Kdm6a (Lysine-specific demethylase 6A), Mus musculus

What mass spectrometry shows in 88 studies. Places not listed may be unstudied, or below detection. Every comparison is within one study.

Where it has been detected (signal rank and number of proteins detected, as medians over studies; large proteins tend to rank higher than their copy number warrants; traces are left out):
  fetal liver HSPCs  rank 780 of 3800 (1 study)
  MIN6 cells  rank 1800 of 8300 (1 study)
  Th17 cells  rank 2200 of 6000 (1 study)
  induced regulatory T cells  rank 1800 of 3800 (1 study)
  naive CD4+ T cells  rank 2100 of 4500 (1 study)
  MH22a cells  rank 2500 of 6300 (1 study)
  colon epithelial cells  rank 3200 of 7300 (2 studies, 2200 to 4200)
  embryonic stem cells  rank 3000 of 5700 (11 studies, middle half 2700 to 3300)
  B cells  rank 3300 of 7000 (2 studies, 2200 to 4500)
  blood progenitor cells  rank 3600 of 8300 (1 study)
  embryo head  rank 3500 of 7400 (1 study)
  CD4+ T cells  rank 3500 of 7100 (6 studies, 3000 to 4800)
  NSC-34 cells  rank 3300 of 6300 (1 study)
  bone marrow inflammatory monocytes  rank 3400 of 6700 (1 study)
  Th2 cells  rank 3600 of 7200 (2 studies, 3500 to 3700)
  activated CD4+ T cells  rank 2900 of 4400 (1 study)
  N9 microglia  rank 3600 of 6300 (1 study)
  MutuDC cells  rank 3600 of 6400 (1 study)
  B16-F10 cells  rank 3900 of 7400 (1 study)
  bone marrow-derived macrophages  rank 3800 of 7000 (2 studies, 3500 to 4200)
  embryo  rank 3600 of 5700 (1 study)
  CD8+ T cells  rank 4100 of 7200 (4 studies, 3000 to 4800)
  somites  rank 4200 of 7500 (1 study)
  anterior presomitic mesoderm  rank 4300 of 7500 (1 study)
  NIH-3T3 cells  rank 3700 of 5700 (1 study)
  colon epithelium (Mus musculus with Citrobacter rodentium)  rank 4000 of 6300 (1 study)
  blood myeloid cells  rank 3900 of 6000 (1 study)
  lymph node T cells  rank 4200 of 7000 (1 study)
  hepatoma cells  rank 4700 of 8600 (1 study)
  posterior presomitic mesoderm  rank 4300 of 7400 (1 study)
  T cells  rank 4200 of 6800 (2 studies, 3400 to 5000)
  retina  rank 4200 of 6500 (2 studies, 4000 to 4300)
  microglia  rank 4400 of 7000 (3 studies, 3900 to 4800)
  kidney  rank 4500 of 7400 (5 studies, 3400 to 5500)
  cytotoxic T cells  rank 4300 of 6700 (2 studies, 4200 to 4400)
  liver  rank 5300 of 9600 (2 studies, 5000 to 5600)
  IMG microglial cells  rank 4900 of 8100 (1 study)
  embryonic fibroblasts  rank 5000 of 8400 (2 studies, 4100 to 6000)
  cortical astrocytes  rank 4600 of 6500 (1 study)
  spinal cord macrophages  rank 5200 of 8400 (1 study)
  spermatocytes  rank 4800 of 7000 (1 study)
  pluripotent stem cells  rank 4800 of 7000 (1 study)
  spleen  rank 5200 of 7900 (2 studies, 5100 to 5200)
  glomeruli  rank 5800 of 9700 (1 study)
  primary neurons  rank 5900 of 9200 (1 study)
  kidney glomerulus  rank 5800 of 8800 (1 study)
  brain  rank 6400 of 9900 (1 study)

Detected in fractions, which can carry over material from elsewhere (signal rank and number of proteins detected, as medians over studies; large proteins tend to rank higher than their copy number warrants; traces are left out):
  embryonic stem cells, nuclear extract  rank 1100 of 3800 (1 study)
  C2C12 cells, nucleus  rank 1600 of 5800 (1 study)
  embryonic stem cells, chromatin  rank 2100 of 7900 (1 study)

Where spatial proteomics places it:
  nuclear chromatin  E14TG2a cells
  chromatin  E14TG2a cells

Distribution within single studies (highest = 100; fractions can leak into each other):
  MII oocytes 100, late 1-cell embryo 75, blastocyst 66, morula 37, down to 4-cell embryo 31
  fractions of neural stem cells: nucleus 100, whole 46, cytosol 32
  fractions of 4T1 cells: motile vesicles 100, large extracellular vesicles 39, 2800 g pellet 20, small extracellular vesicles 16

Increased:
  primary B cells from mouse lymph nodes, activated in culture; rapamycin vs no rapamycin, both with anti-IgM + anti-CD40 + IL-4: 2.2x (n=3)
  EpCAM+ colonic epithelial cells sorted from distal colon of C57BL/6 mice; wild-type C. rodentium-attached cells (6 dpi) vs uninfected: 1.3x (n=3)
  EpCAM+ colonic epithelial cells sorted from distal colon of C57BL/6 mice; CRM12 C. rodentium-attached cells (6 dpi) vs uninfected: 1.3x (n=3)
  mouse embryonic fibroblasts and early iPSC colonies during reprogramming with Yamanaka factors; CYLD-deficient vs wild-type, day 3 of reprogramming: 1.9x (n=3)
  oocytes isolated from mouse ovaries; postnatal day 10 vs day 5: 31x (n=6)
  sorted male germ cells from mouse testis; zygotene vs leptotene spermatocytes: 2.2x (n=3)

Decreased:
  primary B cells from mouse lymph nodes; activated vs naive: 2.1x (n=3)
  B cells purified from lymph nodes of adult C57BL/6 mice; anti-CD40 (40 h) vs naive: 1.7x (n=3)
  B cells purified from lymph nodes of adult C57BL/6 mice; anti-IgM (40 h) vs naive: 1.8x (n=3)
  B cells purified from lymph nodes of adult C57BL/6 mice; anti-IgM + anti-CD40 (40 h) vs naive: 1.6x (n=3)
  cytoplasmic fraction of bone marrow cells from INR leukemic mice co-cultured with bone marrow endothelial cells; Compound 27 Elovl1 inhibitor (5 days) vs vehicle: 1.6x (n=3)
  membrane fraction of bone marrow cells from INR leukemic mice co-cultured with bone marrow endothelial cells; Compound 27 Elovl1 inhibitor (7 days) vs vehicle: 2.5x (n=3)
  kidney of C57BL/6J mice; 4 weeks vs 1 week of age: 1.6x (n=10)
  mouse kidney medullary (KM) cells; ethanol vs untreated, in Bbs4 knockout cells: quantified only in Bbs4 KO untreated (n=3)
  mouse oocytes and preimplantation embryos; late 2-cell embryo vs late 1-cell embryo: 2.1x (n=3)
  cultured primary mouse mast cells; IgE and IL-4 vs untreated: 1.7x (n=4)
  cultured primary mouse mast cells; IL-4 and IL-33 vs untreated: 1.8x (n=4)
  cultured primary mouse mast cells; IgE, IL-4 and IL-33 vs untreated: 2x (n=4)
  sorted male germ cells from mouse testis; early pachytene vs zygotene spermatocytes: 3.9x (n=3)

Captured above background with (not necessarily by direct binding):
  nuclear extracts of mouse embryonic stem cells incubated with beads; Klf2 pull-down vs control pull-down: 11x (n=2, technical repeats)
  streptavidin pull-downs from mouse gastruloids expressing a p300 proximity-labelling fusion; biotin-labelled p300 proximity pull-down vs no-biotin control: 4.9x (n=3)

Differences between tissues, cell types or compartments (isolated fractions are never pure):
  extracellular vesicles from mouse 4T1 breast cancer cells; MoVes vs small EVs: 6.9x higher (n=3)
  extracellular vesicles from mouse 4T1 breast cancer cells; MoVes vs large EVs: 2.3x higher (n=3)
  mouse neural stem cells; nucleus vs whole cell input: 2.2x higher (n=4)
  mouse neural stem cells; nucleus vs cytosol: 3.2x higher (n=4)

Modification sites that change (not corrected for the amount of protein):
  S1061 phosphorylation (O70546): mouse Ba/F3 pro-B cells expressing JAK2; JAK2 V617F vs wild-type JAK2, both untreated: 1.8x lower (n=4)
  S1061 phosphorylation (O70546): mouse Ba/F3 pro-B cells expressing JAK2; EPO vs untreated, wild-type JAK2: 2.5x lower (n=4)
  S769 phosphorylation (O70546): mouse 3T3-L1 adipocytes differentiated in culture; chronic insulin vs untreated, both insulin-stimulated: 1.6x lower (n=4)
  S769 phosphorylation (O70546): mouse 3T3-L1 adipocytes differentiated in culture; TNF vs untreated, both insulin-stimulated: 1.6x lower (n=4)
  S829 phosphorylation (O70546): mouse embryonic stem cells (E14TG2a) differentiated towards epiblast-like cells; 72 h of epiblast-like cell induction vs untreated: 2x lower (n=4)